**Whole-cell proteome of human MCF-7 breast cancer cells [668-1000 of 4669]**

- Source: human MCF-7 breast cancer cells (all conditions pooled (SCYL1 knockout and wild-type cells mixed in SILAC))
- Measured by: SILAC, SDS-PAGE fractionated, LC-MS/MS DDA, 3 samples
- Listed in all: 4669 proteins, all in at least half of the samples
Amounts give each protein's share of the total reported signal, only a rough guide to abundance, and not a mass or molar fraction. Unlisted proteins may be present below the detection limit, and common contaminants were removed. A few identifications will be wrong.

182 kDa tankyrase-1-binding protein (TNKS1BP1) [Q9C0C2]: 260 ppm; Ribonucleoside-diphosphate reductase large subunit (RRM1) [P23921]: 260 ppm; Eukaryotic translation initiation factor 3 subunit F (EIF3F) [O00303]: 250 ppm; E3 ubiquitin-protein ligase UBR5 (UBR5) [O95071]: 250 ppm; Carbonyl reductase [NADPH] 1 (CBR1) [P16152]: 250 ppm; Solute carrier family 12 member 2 (SLC12A2) [P55011]: 250 ppm; Cytosolic purine 5'-nucleotidase (NT5C2) [P49902]: 250 ppm; Signal recognition particle receptor subunit beta (SRPRB) [Q9Y5M8]: 250 ppm.
Spliceosome associated factor 3, U4/U6 recycling protein (SART3) [Q15020]: 250 ppm; DnaJ homolog subfamily C member 13 (DNAJC13) [O75165]: 250 ppm; Probable ATP-dependent RNA helicase DDX23 (DDX23) [Q9BUQ8]: 250 ppm; Mitochondrial fission 1 protein (FIS1) [Q9Y3D6]: 250 ppm; V-type proton ATPase catalytic subunit A (ATP6V1A) [P38606]: 250 ppm; Multifunctional methyltransferase subunit TRM112-like protein (TRMT112) [Q9UI30]: 250 ppm; Alpha-ketoglutarate dehydrogenase component 4 (KGD4) [P82909]: 250 ppm; Myotrophin (MTPN) [P58546]: 250 ppm.
High mobility group protein B2 (HMGB2) [P26583]: 250 ppm; Tubulin--tyrosine ligase-like protein 12 (TTLL12) [Q14166]: 250 ppm; 26S proteasome regulatory subunit 6B (PSMC4) [P43686]: 250 ppm; Very-long-chain (3R)-3-hydroxyacyl-CoA dehydratase 3 (HACD3) [Q9P035]: 250 ppm; Cadherin-1 (CDH1) [P12830]: 250 ppm; Cytochrome c oxidase subunit 6B1 (COX6B1) [P14854]: 250 ppm; Aminopeptidase B (RNPEP) [Q9H4A4]: 250 ppm; Acidic leucine-rich nuclear phosphoprotein 32 family member A (ANP32A) [P39687]: 250 ppm.
DnaJ homolog subfamily A member 1 (DNAJA1) [P31689]: 250 ppm; Tubulin alpha-4A chain (TUBA4A) [P68366]: 250 ppm; Enhancer of mRNA-decapping protein 4 (EDC4) [Q6P2E9]: 250 ppm; dCTP pyrophosphatase 1 (DCTPP1) [Q9H773]: 250 ppm; Nuclear pore complex protein Nup155 (NUP155) [O75694]: 250 ppm; Peptidyl-prolyl cis-trans isomerase F, mitochondrial (PPIF) [P30405]: 250 ppm; Sepiapterin reductase (SPR) [P35270]: 250 ppm; Neutral amino acid transporter B(0) (SLC1A5) [Q15758]: 250 ppm.
Integrin beta-1 (ITGB1) [P05556]: 250 ppm; Heterogeneous nuclear ribonucleoprotein A/B (HNRNPAB) [Q99729]: 240 ppm; NADH dehydrogenase [ubiquinone] 1 alpha subcomplex subunit 8 (NDUFA8) [P51970]: 240 ppm; sn-1-specific diacylglycerol lipase ABHD11 (ABHD11) [Q8NFV4]: 240 ppm; Protein transport protein Sec23B (SEC23B) [Q15437]: 240 ppm; Transcription elongation regulator 1 (TCERG1) [O14776]: 240 ppm; Small COPII coat GTPase SAR1A (SAR1A) [Q9NR31]: 240 ppm; Prostaglandin F2 receptor negative regulator (PTGFRN) [Q9P2B2]: 240 ppm.
ATP-dependent RNA helicase DDX42 (DDX42) [Q86XP3]: 240 ppm; Cytochrome c oxidase subunit NDUFA4 (NDUFA4) [O00483]: 240 ppm; Serine/arginine-rich splicing factor 3 (SRSF3) [P84103]: 240 ppm; Ras-related protein Rab-31 (RAB31) [Q13636]: 240 ppm; Adenylyl cyclase-associated protein 1 (CAP1) [Q01518]: 240 ppm; Prefoldin subunit 2 (PFDN2) [Q9UHV9]: 240 ppm; Glutaredoxin-3 (GLRX3) [O76003]: 240 ppm; 5-hydroxymethyl-dUMP N-hydrolase (DNPH1) [O43598]: 240 ppm.
Heterogeneous nuclear ribonucleoprotein L (HNRNPL) [P14866]: 240 ppm; E3 UFM1-protein ligase 1 (UFL1) [O94874]: 240 ppm; Ras-related protein Rab-18 (RAB18) [Q9NP72]: 240 ppm; Caprin-1 (CAPRIN1) [Q14444]: 240 ppm; Latexin (LXN) [Q9BS40]: 240 ppm; Myosin-14 (MYH14) [Q7Z406]: 230 ppm; Glucosamine 6-phosphate N-acetyltransferase (GNPNAT1) [Q96EK6]: 230 ppm; F-actin-capping protein subunit alpha-1 (CAPZA1) [P52907]: 230 ppm.
Dynamin-like GTPase OPA1, mitochondrial (OPA1) [O60313]: 230 ppm; Peroxisomal multifunctional enzyme type 2 (HSD17B4) [P51659]: 230 ppm; Ragulator complex protein LAMTOR1 (LAMTOR1) [Q6IAA8]: 230 ppm; Serine-threonine kinase receptor-associated protein (STRAP) [Q9Y3F4]: 230 ppm; NADH dehydrogenase [ubiquinone] 1 alpha subcomplex subunit 13 (NDUFA13) [Q9P0J0]: 230 ppm; Activated RNA polymerase II transcriptional coactivator p15 (SUB1) [P53999]: 230 ppm; Translocon-associated protein subunit delta (SSR4) [P51571]: 230 ppm; Serine/threonine-protein phosphatase PGAM5, mitochondrial (PGAM5) [Q96HS1]: 230 ppm.
Zinc phosphodiesterase ELAC protein 2 (ELAC2) [Q9BQ52]: 230 ppm; Biliverdin reductase A (BLVRA) [P53004]: 230 ppm; Serine--tRNA ligase, cytoplasmic (SARS1) [P49591]: 230 ppm; Histone H1.10 (H1-10) [Q92522]: 230 ppm; Derlin-1 (DERL1) [Q9BUN8]: 230 ppm; Serine/threonine-protein kinase PAK 2 (PAK2) [Q13177]: 230 ppm; Eukaryotic translation initiation factor 3 subunit D (EIF3D) [O15371]: 230 ppm; FAST kinase domain-containing protein 4 (TBRG4) [Q969Z0]: 230 ppm.
Lon protease homolog, mitochondrial (LONP1) [P36776]: 230 ppm; Small ribosomal subunit protein uS7m (MRPS7) [Q9Y2R9]: 230 ppm; Signal transducer and activator of transcription 1-alpha/beta (STAT1) [P42224]: 230 ppm; ADP-ribosylation factor 4 (ARF4) [P18085]: 230 ppm; U2 small nuclear ribonucleoprotein A' (SNRPA1) [P09661]: 230 ppm; NADH dehydrogenase [ubiquinone] 1 alpha subcomplex subunit 12 (NDUFA12) [Q9UI09]: 230 ppm; 26S proteasome non-ATPase regulatory subunit 4 (PSMD4) [P55036]: 230 ppm; Dynein axonemal assembly factor 5 (DNAAF5) [Q86Y56]: 230 ppm.
Leucine-rich repeat-containing protein 47 (LRRC47) [Q8N1G4]: 230 ppm; Tumor protein D53 (TPD52L1) [Q16890]: 230 ppm; Pyridoxal kinase (PDXK) [O00764]: 230 ppm; Hsc70-interacting protein (ST13/ST13P5/ST13P4) [P50502]: 220 ppm; ATP synthase F(0) complex subunit 8 (MT-ATP8) [P03928]: 220 ppm; Protein canopy homolog 2 (CNPY2) [Q9Y2B0]: 220 ppm; 2-iminobutanoate/2-iminopropanoate deaminase (RIDA) [P52758]: 220 ppm; ATP synthase F(1) complex subunit delta, mitochondrial (ATP5F1D) [P30049]: 220 ppm.
Beta-hexosaminidase subunit beta (HEXB) [P07686]: 220 ppm; Structural maintenance of chromosomes protein 1A (SMC1A) [Q14683]: 220 ppm; Ras-related protein Rab-10 (RAB10) [P61026]: 220 ppm; Ubiquitin-conjugating enzyme E2 D3 (UBE2D3) [P61077]: 220 ppm; Glutathione reductase, mitochondrial (GSR) [P00390]: 220 ppm; Signal recognition particle 9 kDa protein (SRP9) [P49458]: 220 ppm; RuvB-like 2 (RUVBL2) [Q9Y230]: 220 ppm; Ubiquilin-1 (UBQLN1) [Q9UMX0]: 220 ppm.
AP-2 complex subunit alpha-1 (AP2A1) [O95782]: 220 ppm; Hsp90 co-chaperone Cdc37 (CDC37) [Q16543]: 220 ppm; Acetyl-CoA acetyltransferase, mitochondrial (ACAT1) [P24752]: 220 ppm; Catenin beta-1 (CTNNB1) [P35222]: 220 ppm; NADH dehydrogenase [ubiquinone] iron-sulfur protein 3, mitochondrial (NDUFS3) [O75489]: 220 ppm; 7-dehydrocholesterol reductase (DHCR7) [Q9UBM7]: 220 ppm; ATP-dependent RNA helicase DHX30 (DHX30) [Q7L2E3]: 210 ppm; Lupus La protein (SSB) [P05455]: 210 ppm.
Small nuclear ribonucleoprotein-associated proteins B and B' (SNRPB/SNRPN) [P14678]: 210 ppm; Acireductone dioxygenase (ADI1) [Q9BV57]: 210 ppm; ATP synthase F(0) complex subunit k, mitochondrial (ATP5MK) [Q96IX5]: 210 ppm; Small ubiquitin-related modifier 2 (SUMO2) [P61956]: 210 ppm; Y-box-binding protein 3 (YBX3) [P16989]: 210 ppm; Catechol O-methyltransferase (COMT) [P21964]: 210 ppm; Dolichyl-diphosphooligosaccharide--protein glycosyltransferase subunit STT3B (STT3B) [Q8TCJ2]: 210 ppm; CTP synthase 2 (CTPS2) [Q9NRF8]: 210 ppm.
Vesicle-associated membrane protein-associated protein A (VAPA) [Q9P0L0]: 210 ppm; Small nuclear ribonucleoprotein F (SNRPF) [P62306]: 210 ppm; THO complex subunit 4 (ALYREF) [Q86V81]: 210 ppm; ADP-ribosylation factor-like protein 3 (ARL3) [P36405]: 210 ppm; Cellular retinoic acid-binding protein 2 (CRABP2) [P29373]: 210 ppm; N-acetylneuraminate-9-phosphate synthase (NANS) [Q9NR45]: 210 ppm; Importin-7 (IPO7) [O95373]: 210 ppm; Peptidyl-prolyl cis-trans isomerase FKBP11 (FKBP11) [Q9NYL4]: 210 ppm.
Mitochondrial import inner membrane translocase subunit Tim13 (TIMM13) [Q9Y5L4]: 210 ppm; Signal recognition particle subunit SRP72 (SRP72) [O76094]: 210 ppm; Mitochondrial proton/calcium exchanger protein (LETM1) [O95202]: 210 ppm; Protein FAM162A (FAM162A) [Q96A26]: 210 ppm; CDGSH iron-sulfur domain-containing protein 2 (CISD2) [Q8N5K1]: 210 ppm; NADH dehydrogenase [ubiquinone] 1 alpha subcomplex subunit 9, mitochondrial (NDUFA9) [Q16795]: 210 ppm; U6 snRNA-associated Sm-like protein LSm4 (LSM4) [Q9Y4Z0]: 210 ppm; Glutathione S-transferase omega-1 (GSTO1) [P78417]: 210 ppm.
Protein scribble homolog (SCRIB) [Q14160]: 210 ppm; Flap endonuclease 1 (FEN1) [P39748]: 210 ppm; Dynein light chain 2, cytoplasmic (DYNLL2) [Q96FJ2]: 210 ppm; Thioredoxin reductase 1, cytoplasmic (TXNRD1) [Q16881]: 210 ppm; Pentatricopeptide repeat-containing protein 1, mitochondrial (PTCD1) [O75127]: 210 ppm; Histidine--tRNA ligase, cytoplasmic (HARS1) [P12081]: 210 ppm; Peptidyl-tRNA hydrolase 2, mitochondrial (PTRH2) [Q9Y3E5]: 210 ppm; Poly(U)-binding-splicing factor PUF60 (PUF60) [Q9UHX1]: 210 ppm.
NADH dehydrogenase [ubiquinone] 1 beta subcomplex subunit 5, mitochondrial (NDUFB5) [O43674]: 200 ppm; Signal recognition particle 14 kDa protein (SRP14) [P37108]: 200 ppm; Actin-related protein 2 (ACTR2) [P61160]: 200 ppm; Ubiquitin carboxyl-terminal hydrolase 14 (USP14) [P54578]: 200 ppm; NADH dehydrogenase [ubiquinone] 1 alpha subcomplex subunit 6 (NDUFA6) [P56556]: 200 ppm; Eukaryotic translation initiation factor 3 subunit K (EIF3K) [Q9UBQ5]: 200 ppm; Large ribosomal subunit protein uL13m (MRPL13) [Q9BYD1]: 200 ppm; 28S rRNA (cytosine(4447)-C(5))-methyltransferase (NOP2) [P46087]: 200 ppm.
Nuclear receptor corepressor 2 (NCOR2) [Q9Y618]: 200 ppm; Sorting nexin-3 (SNX3) [O60493]: 200 ppm; Malate dehydrogenase, cytoplasmic (MDH1) [P40925]: 200 ppm; Cingulin (CGN) [Q9P2M7]: 200 ppm; Signal peptidase complex subunit 2 (SPCS2) [Q15005]: 200 ppm; Activator of 90 kDa heat shock protein ATPase homolog 1 (AHSA1) [O95433]: 200 ppm; Phosphopentomutase (PGM2) [Q96G03]: 200 ppm; Ubiquitin-associated protein 2-like (UBAP2L) [Q14157]: 200 ppm.
Enoyl-CoA delta isomerase 1, mitochondrial (ECI1) [P42126]: 200 ppm; Cysteine-rich protein 2 (CRIP2) [P52943]: 200 ppm; Pyrroline-5-carboxylate reductase 3 (PYCR3) [Q53H96]: 200 ppm; 26S proteasome non-ATPase regulatory subunit 5 (PSMD5) [Q16401]: 200 ppm; Hepatoma-derived growth factor (HDGF) [P51858]: 200 ppm; NADH dehydrogenase [ubiquinone] 1 beta subcomplex subunit 9 (NDUFB9) [Q9Y6M9]: 200 ppm; Barrier-to-autointegration factor (BANF1) [O75531]: 200 ppm; RNA-binding protein 25 (RBM25) [P49756]: 200 ppm.
Long-chain-fatty-acid--CoA ligase 1 (ACSL1) [P33121]: 200 ppm; Annexin A4 (ANXA4) [P09525]: 200 ppm; Superoxide dismutase [Mn], mitochondrial (SOD2) [P04179]: 200 ppm; Thioredoxin-related transmembrane protein 1 (TMX1) [Q9H3N1]: 200 ppm; Acyl carrier protein, mitochondrial (NDUFAB1) [O14561]: 200 ppm; Malignant T-cell-amplified sequence 1 (MCTS1) [Q9ULC4]: 200 ppm; Procollagen-lysine,2-oxoglutarate 5-dioxygenase 2 (PLOD2) [O00469]: 200 ppm; Splicing factor 3A subunit 1 (SF3A1) [Q15459]: 190 ppm.
Hexokinase-2 (HK2) [P52789]: 190 ppm; Nardilysin (NRDC) [O43847]: 190 ppm; Cysteine and glycine-rich protein 1 (CSRP1) [P21291]: 190 ppm; Atlastin-3 (ATL3) [Q6DD88]: 190 ppm; Nuclear cap-binding protein subunit 1 (NCBP1) [Q09161]: 190 ppm; Diablo IAP-binding mitochondrial protein (DIABLO) [Q9NR28]: 190 ppm; AP-3 complex subunit beta-1 (AP3B1) [O00203]: 190 ppm; Ribosomal protein S6 kinase beta-1 (RPS6KB1) [P23443]: 190 ppm.
Anti-Muellerian hormone type-2 receptor (AMHR2) [Q16671]: 190 ppm; Secretory carrier-associated membrane protein 3 (SCAMP3) [O14828]: 190 ppm; Thioredoxin domain-containing protein 17 (TXNDC17) [Q9BRA2]: 190 ppm; Small ribosomal subunit protein bS16m (MRPS16) [Q9Y3D3]: 190 ppm; Tyrosine--tRNA ligase, cytoplasmic (YARS1) [P54577]: 190 ppm; Protein phosphatase 1G (PPM1G) [O15355]: 190 ppm; Phenylalanine--tRNA ligase beta subunit (FARSB) [Q9NSD9]: 190 ppm; Prefoldin subunit 6 (PFDN6) [O15212]: 190 ppm.
LLGL scribble cell polarity complex component 2 (LLGL2) [Q6P1M3]: 190 ppm; Gamma-aminobutyric acid receptor-associated protein-like 2 (GABARAPL2) [P60520]: 190 ppm; Unconventional myosin-Ic (MYO1C) [O00159]: 190 ppm; Aspartate aminotransferase, cytoplasmic (GOT1) [P17174]: 190 ppm; U6 snRNA-associated Sm-like protein LSm2 (LSM2) [Q9Y333]: 190 ppm; Very-long-chain 3-oxoacyl-CoA reductase (HSD17B12) [Q53GQ0]: 190 ppm; Septin-2 (SEPTIN2) [Q15019]: 190 ppm; Lamin-B1 (LMNB1) [P20700]: 190 ppm.
Prenylcysteine oxidase 1 (PCYOX1) [Q9UHG3]: 190 ppm; Vesicle-fusing ATPase (NSF) [P46459]: 190 ppm; Ferritin heavy chain (FTH1) [P02794]: 190 ppm; Pyridoxine-5'-phosphate oxidase (PNPO) [Q9NVS9]: 180 ppm; DNA repair protein RAD50 (RAD50) [Q92878]: 180 ppm; 60S ribosomal export protein NMD3 (NMD3) [Q96D46]: 180 ppm; Serine/arginine-rich splicing factor 2 (SRSF2) [Q01130]: 180 ppm; Peptidyl-prolyl cis-trans isomerase FKBP1A (FKBP1A/FKBP1C) [P62942]: 180 ppm.
Large ribosomal subunit protein mL53 (MRPL53) [Q96EL3]: 180 ppm; Transcription and mRNA export factor ENY2 (ENY2) [Q9NPA8]: 180 ppm; Activating signal cointegrator 1 complex subunit 3 (ASCC3) [Q8N3C0]: 180 ppm; Double-stranded RNA-binding protein Staufen homolog 1 (STAU1) [O95793]: 180 ppm; Isocitrate dehydrogenase [NADP] cytoplasmic (IDH1) [O75874]: 180 ppm; Transmembrane protein 205 (TMEM205) [Q6UW68]: 180 ppm; Disco-interacting protein 2 homolog B (DIP2B) [Q9P265]: 180 ppm; Protein NCBP2AS2 (NCBP2AS2) [Q69YL0]: 180 ppm.
Protein LYRIC (MTDH) [Q86UE4]: 180 ppm; Structural maintenance of chromosomes protein 4 (SMC4) [Q9NTJ3]: 180 ppm; Signal peptidase complex catalytic subunit SEC11A (SEC11A) [P67812]: 180 ppm; Methanethiol oxidase (SELENBP1) [Q13228]: 180 ppm; Succinate--CoA ligase [GDP-forming] subunit beta, mitochondrial (SUCLG2) [Q96I99]: 180 ppm; V-type proton ATPase subunit F (ATP6V1F) [Q16864]: 180 ppm; Receptor expression-enhancing protein 6 (REEP6) [Q96HR9]: 180 ppm; RNA-splicing ligase RtcB homolog (RTCB) [Q9Y3I0]: 180 ppm.
Tubulin-specific chaperone D (TBCD) [Q9BTW9]: 180 ppm; Endoplasmic reticulum-Golgi intermediate compartment protein 1 (ERGIC1) [Q969X5]: 180 ppm; Voltage-gated monoatomic cation channel TMEM109 (TMEM109) [Q9BVC6]: 180 ppm; Eukaryotic translation initiation factor 1 (EIF1) [P41567]: 180 ppm; Synaptojanin-2-binding protein (SYNJ2BP) [P57105]: 180 ppm; Death-inducer obliterator 1 (DIDO1) [Q9BTC0]: 180 ppm; Nuclear migration protein nudC (NUDC) [Q9Y266]: 180 ppm; SWI/SNF-related matrix-associated actin-dependent regulator of chromatin subfamily A member 4 (SMARCA4) [P51532]: 180 ppm.
26S proteasome non-ATPase regulatory subunit 8 (PSMD8) [P48556]: 180 ppm; Erlin-2 (ERLIN2) [O94905]: 180 ppm; Nucleoside diphosphate kinase 3 (NME3) [Q13232]: 180 ppm; Ribonucleases P/MRP protein subunit POP1 (POP1) [Q99575]: 180 ppm; ATP-dependent RNA helicase DDX54 (DDX54) [Q8TDD1]: 180 ppm; ATP-binding cassette sub-family F member 2 (ABCF2) [Q9UG63]: 180 ppm; Cytoplasmic aconitate hydratase (ACO1) [P21399]: 180 ppm; Synaptogyrin-2 (SYNGR2) [O43760]: 180 ppm.
Cytosolic non-specific dipeptidase (CNDP2) [Q96KP4]: 180 ppm; Protein RCC2 (RCC2) [Q9P258]: 180 ppm; Thyroid receptor-interacting protein 11 (TRIP11) [Q15643]: 170 ppm; Nuclear pore complex protein Nup93 (NUP93) [Q8N1F7]: 170 ppm; Protein HTATIP2 (HTATIP2) [Q9BUP3]: 170 ppm; Pyruvate carboxylase, mitochondrial (PC) [P11498]: 170 ppm; Guanine nucleotide-binding protein G(I)/G(S)/G(T) subunit beta-2 (GNB2) [P62879]: 170 ppm; Dynein light chain roadblock-type 1 (DYNLRB1) [Q9NP97]: 170 ppm.
Paraspeckle component 1 (PSPC1) [Q8WXF1]: 170 ppm; NADH-cytochrome b5 reductase 3 (CYB5R3) [P00387]: 170 ppm; Cytochrome b-c1 complex subunit 9 (UQCR10) [Q9UDW1]: 170 ppm; Damage-control phosphatase ARMT1 (ARMT1) [Q9H993]: 170 ppm; Coronin-1B (CORO1B) [Q9BR76]: 170 ppm; Small nuclear ribonucleoprotein G (SNRPG/SNRPGP15) [P62308]: 170 ppm; S-adenosylmethionine synthase isoform type-2 (MAT2A) [P31153]: 170 ppm; Protein HID1 (HID1) [Q8IV36]: 170 ppm.
S-formylglutathione hydrolase (ESD) [P10768]: 170 ppm; Rho GTPase-activating protein 1 (ARHGAP1) [Q07960]: 170 ppm; Polyribonucleotide nucleotidyltransferase 1, mitochondrial (PNPT1) [Q8TCS8]: 170 ppm; Ribosomal protein eL22-like (RPL22L1) [Q6P5R6]: 170 ppm; Serrate RNA effector molecule homolog (SRRT) [Q9BXP5]: 170 ppm; DNA repair nuclease/redox regulator APEX1 (APEX1) [P27695]: 170 ppm; Delta(3,5)-Delta(2,4)-dienoyl-CoA isomerase, mitochondrial (ECH1) [Q13011]: 170 ppm; Heterogeneous nuclear ribonucleoprotein U-like protein 1 (HNRNPUL1) [Q9BUJ2]: 170 ppm.
CD9 antigen (CD9) [P21926]: 170 ppm; NADH-cytochrome b5 reductase 1 (CYB5R1) [Q9UHQ9]: 170 ppm; Peptidyl-prolyl cis-trans isomerase FKBP2 (FKBP2) [P26885]: 170 ppm; Ras-related protein Ral-B (RALB) [P11234]: 170 ppm; 2-oxoadipate dehydrogenase complex component E1 (DHTKD1) [Q96HY7]: 170 ppm; Serine/arginine-rich splicing factor 6 (SRSF6) [Q13247]: 170 ppm; Cytochrome c oxidase subunit 7A2, mitochondrial (COX7A2) [P14406]: 170 ppm; Dihydrolipoyllysine-residue succinyltransferase component of 2-oxoglutarate dehydrogenase complex, mitochondrial (DLST) [P36957]: 170 ppm.
Mucin-5B (MUC5B) [Q9HC84]: 170 ppm; Tryptophan--tRNA ligase, cytoplasmic (WARS1) [P23381]: 170 ppm; DnaJ homolog subfamily B member 1 (DNAJB1) [P25685]: 170 ppm; Signal recognition particle subunit SRP54 (SRP54) [P61011]: 170 ppm; Signal peptide peptidase (HM13) [Q8TCT9]: 170 ppm; Vacuolar protein sorting-associated protein 29 (VPS29) [Q9UBQ0]: 170 ppm; DNA mismatch repair protein Msh6 (MSH6) [P52701]: 170 ppm; NADH dehydrogenase [ubiquinone] iron-sulfur protein 2, mitochondrial (NDUFS2) [O75306]: 170 ppm.
Cell division cycle and apoptosis regulator protein 1 (CCAR1) [Q8IX12]: 170 ppm; CTP synthase 1 (CTPS1) [P17812]: 160 ppm; Protein RRP5 homolog (PDCD11) [Q14690]: 160 ppm; SWI/SNF complex subunit SMARCC2 (SMARCC2) [Q8TAQ2]: 160 ppm; Huntingtin (HTT) [P42858]: 160 ppm; Catenin delta-1 (CTNND1) [O60716]: 160 ppm; Transmembrane 9 superfamily member 4 (TM9SF4) [Q92544]: 160 ppm; Ubiquitin conjugation factor E4 A (UBE4A) [Q14139]: 160 ppm.
Tripeptidyl-peptidase 2 (TPP2) [P29144]: 160 ppm; Immediate early response 3-interacting protein 1 (IER3IP1) [Q9Y5U9]: 160 ppm; Protein transport protein Sec61 subunit alpha isoform 1 (SEC61A1) [P61619]: 160 ppm; 3-beta-hydroxysteroid-Delta(8),Delta(7)-isomerase (EBP) [Q15125]: 160 ppm; RNA-binding protein 14 (RBM14) [Q96PK6]: 160 ppm; Eukaryotic translation initiation factor 2A (EIF2A) [Q9BY44]: 160 ppm; Septin-7 (SEPTIN7) [Q16181]: 160 ppm; Perilipin-3 (PLIN3) [O60664]: 160 ppm.
Endoplasmic reticulum resident protein 44 (ERP44) [Q9BS26]: 160 ppm; Inorganic pyrophosphatase 2, mitochondrial (PPA2) [Q9H2U2]: 160 ppm; E3 ubiquitin-protein ligase HECTD1 (HECTD1) [Q9ULT8]: 160 ppm; Protein BRICK1 (BRK1) [Q8WUW1]: 160 ppm; DNA mismatch repair protein Msh2 (MSH2) [P43246]: 160 ppm; Cytochrome b5 type B (CYB5B) [O43169]: 160 ppm; Exosome RNA helicase MTR4 (MTREX) [P42285]: 160 ppm; 4-trimethylaminobutyraldehyde dehydrogenase (ALDH9A1) [P49189]: 160 ppm.
Ryanodine receptor 3 (RYR3) [Q15413]: 160 ppm; Ubiquitin-conjugating enzyme E2 L3 (UBE2L3) [P68036]: 160 ppm; CD166 antigen (ALCAM) [Q13740]: 160 ppm; Brefeldin A-inhibited guanine nucleotide-exchange protein 3 (ARFGEF3) [Q5TH69]: 160 ppm; Huntingtin-interacting protein 1-related protein (HIP1R) [O75146]: 160 ppm; Histone H3.2 (H3C15/H3-4/H3C1/…) [Q71DI3]: 160 ppm; Putative lipid scramblase CLPTM1 (CLPTM1) [O96005]: 160 ppm; Eukaryotic translation elongation factor 1 epsilon-1 (EEF1E1) [O43324]: 160 ppm.
Protein PRRC2C (PRRC2C) [Q9Y520]: 160 ppm; Guanine nucleotide-binding protein G(s) subunit alpha isoforms XLas (GNAS) [Q5JWF2]: 160 ppm; Stomatin (STOM) [P27105]: 160 ppm; Ubiquitin-fold modifier-conjugating enzyme 1 (UFC1) [Q9Y3C8]: 150 ppm; Dolichyl-diphosphooligosaccharide--protein glycosyltransferase subunit STT3A (STT3A) [P46977]: 150 ppm; Beta-2-microglobulin (B2M) [P61769]: 150 ppm; Ras-related protein Rab-21 (RAB21) [Q9UL25]: 150 ppm; Epithelial cell adhesion molecule (EPCAM) [P16422]: 150 ppm.
Aminoacyl tRNA synthase complex-interacting multifunctional protein 1 (AIMP1) [Q12904]: 150 ppm; Endoplasmic reticulum transmembrane helix translocase (ATP13A1) [Q9HD20]: 150 ppm; Sorting nexin-27 (SNX27) [Q96L92]: 150 ppm; Apoptosis inhibitor 5 (API5) [Q9BZZ5]: 150 ppm; Splicing factor 1 (SF1) [Q15637]: 150 ppm; Mitochondrial import receptor subunit TOM40 homolog (TOMM40) [O96008]: 150 ppm; Multifunctional procollagen lysine hydroxylase and glycosyltransferase LH3 (PLOD3) [O60568]: 150 ppm; Creatine kinase U-type, mitochondrial (CKMT1A) [P12532]: 150 ppm.
Transmembrane 9 superfamily member 3 (TM9SF3) [Q9HD45]: 150 ppm; Low molecular weight phosphotyrosine protein phosphatase (ACP1) [P24666]: 150 ppm; Deoxyuridine 5'-triphosphate nucleotidohydrolase, mitochondrial (DUT) [P33316]: 150 ppm; Mitochondrial import inner membrane translocase subunit TIM14 (DNAJC19) [Q96DA6]: 150 ppm; Eukaryotic translation initiation factor 5 (EIF5) [P55010]: 150 ppm; Small ribosomal subunit protein mS25 (MRPS25) [P82663]: 150 ppm; Dual E2 ubiquitin-conjugating enzyme/E3 ubiquitin-protein ligase BIRC6 (BIRC6) [Q9NR09]: 150 ppm; Heme oxygenase 2 (HMOX2) [P30519]: 150 ppm.
ERO1-like protein alpha (ERO1A) [Q96HE7]: 150 ppm; Alpha-2-macroglobulin receptor-associated protein (LRPAP1) [P30533]: 150 ppm; Transmembrane protein 33 (TMEM33) [P57088]: 150 ppm; La-related protein 4 (LARP4) [Q71RC2]: 150 ppm; Calcium load-activated calcium channel (TMCO1) [Q9UM00]: 150 ppm.